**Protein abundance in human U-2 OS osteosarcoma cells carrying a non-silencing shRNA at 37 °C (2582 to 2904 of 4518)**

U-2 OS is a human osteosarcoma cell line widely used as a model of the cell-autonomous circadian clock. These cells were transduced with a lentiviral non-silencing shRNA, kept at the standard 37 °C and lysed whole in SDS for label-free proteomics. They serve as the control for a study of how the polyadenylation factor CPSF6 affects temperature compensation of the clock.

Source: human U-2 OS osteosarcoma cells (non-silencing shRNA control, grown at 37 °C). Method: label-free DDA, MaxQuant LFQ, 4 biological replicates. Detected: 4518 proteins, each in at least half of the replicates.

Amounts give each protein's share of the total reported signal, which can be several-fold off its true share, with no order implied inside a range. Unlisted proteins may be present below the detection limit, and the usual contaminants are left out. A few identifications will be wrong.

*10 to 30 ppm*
- AAGAB
- ABCF2
- ABI1
- ACSS2
- ACTBL2
- ADAM17
- ADISSP
- ADPGK
- ALG5
- ANAPC7
- APOOL
- ARAP1
- ARFGAP2
- ARGLU1
- ARHGEF40
- ARMC10
- ARPC1A
- ASH2L
- BABAM2
- BCL2L13
- BID
- BIN1
- BRD4
- BTAF1
- BUD31
- CAB39
- CACNA2D1
- CCDC12
- CCDC25
- CCDC88A
- CCDC90B
- CCNB1
- CD151
- CDC42EP1
- CDK2
- CFAP20
- CHTOP
- CIAO2B
- CLPP
- CMAS
- CNOT2
- COIL
- COMMD4
- COMMD9
- COQ8B
- COX15
- CRYZL1
- CSK
- CT45A3/CT45A2/CT45A9/…
- CTDP1
- CYBC1
- CYFIP2
- CZIB
- DCP1B
- DCTPP1
- DCXR
- DDX20
- DHX40
- DTD1
- ECI2
- EDC3
- EEFSEC
- ELP2
- EMC2
- EMC3
- ENPP4
- EPN1
- ERBIN
- ERGIC3
- EXOC8
- EXOSC3
- EXOSC6
- EXOSC8
- FBXO7
- FHOD1
- FITM2
- FKBP7
- FKBP8
- FNBP1L
- FNDC3B
- FXN
- GABPA
- GAN
- GATAD2B
- GCLC
- GCLM
- GEMIN4
- GET4
- GGA1
- GGA3
- GLYR1
- GMDS
- GNB1
- GNL2
- GNPNAT1
- GOLM1
- GOPC
- GPAA1
- GPKOW
- GPX4
- GRWD1
- GSK3B
- GSTZ1
- GTF3C3
- GTPBP10
- GYS1
- HAX1
- HDGFL3
- HDHD2
- HDHD5
- HIKESHI
- HSD17B12
- HSPBP1
- HTATIP2
- HTRA1
- INTS1
- INTS13
- INTS3
- JMJD6
- KCMF1
- KGD4
- KNTC1
- KPNA6
- LACTB
- LAMA5
- LARS2
- LLPH
- LMAN2L
- LRRC20
- LSR
- LUC7L
- LZIC
- MAD1L1
- MAGT1
- MAIP1
- MAK16
- MAP4K4
- MAP7D3
- MAPRE2
- MBD3
- MCCC1
- MFAP1
- MICU2
- MON2
- MPI
- MRPL22
- MRPL23
- MRPL27
- MRPL46
- MRPL9
- MRPS10
- MRPS14
- MRPS15
- MRPS16
- MRPS17
- MRPS25
- MRPS28
- MRPS30
- MT-ND4
- MTPAP
- MTX1
- MYL9
- MYOF
- NAGLU
- NCOA2
- NDUFA2
- NDUFB3
- NDUFB5
- NELFA
- NELFCD
- NELFE
- NFIC
- NFS1
- NIT1
- NOG
- NOP16
- NOP53
- NSA2
- NUDCD2
- NUDT16L1
- NUP188
- NUP35
- NUP37
- OGFOD1
- OPLAH
- OTUD6B
- PAK1IP1
- PAM
- PCCB
- PDCL3
- PFKFB2
- PGM2L1
- PHF3
- PIK3R4
- PIP4K2C
- PLCB3
- PLEKHO2
- PNKP
- PNO1
- POLR1A
- POLR2J/POLR2J2/POLR2J3
- POLR2L
- POMGNT2
- PPP1CC
- PPP1R10
- PPP4R2
- PPP6C
- PRAME
- PRIM1
- PRKAB1
- PRKCI
- PRPF38A
- PRPF38B
- PSMD10
- PSMF1
- PTBP3
- PTGIS
- PTP4A2/PTP4A1
- PUS7
- QPCTL
- RAB23
- RAB5B
- RAB8B
- RAB9A
- RALB
- RAVER2
- RBFOX2/RBFOX1
- RBM22
- RBM27
- RBMXL1
- REEP6
- RHOG
- RIPK1
- RMDN3
- RNF2
- RNF40
- ROCK1
- RPL36
- S100A4
- SAFB2
- SAP30BP
- SAR1B
- SARS2
- SCCPDH
- SCYL2
- SDC1
- SDC4
- SDCBP
- SEC24D
- SEL1L
- SERPINB8
- SGSH
- SLC25A12
- SLC30A1
- SLC39A7
- SLC4A1AP
- SLFN5
- SMARCA1
- SMARCA2
- SMNDC1
- SPRYD4
- SQSTM1
- SRP19
- STUB1
- STX12
- SUGP2
- SYNGR1
- SYNGR2
- SYNJ2BP
- TAB1
- TARS2
- TBC1D1
- TBC1D4
- TBCE
- TBL2
- TCF20
- TCF25
- TCIRG1
- THADA
- TIMM8A
- TIMM9
- TK1
- TMBIM6
- TMCO1
- TMEM106B
- TMEM263
- TMEM63B
- TMTC3
- TNRC6B
- TOE1
- TRAPPC3
- TRIM56
- TRIOBP
- TRIP6
- TRMT1L
- TRMT5
- TRRAP
- TTC1
- TTYH3
- UBAP2
- UBE2M
- UBQLN2
- UPF2
- URB1
- USP11
- USP19
- USP47
- VPS16
- VRK2
- VTI1B
- WASH3P/WASH2P/WASHC1/…
- WASHC2A
- WDR46
- WDR6
- WDR70
- WFS1
- XPC
- YIF1B
- YME1L1
- ZC3H14
- ZC3H18
- ZCCHC8
- ZWINT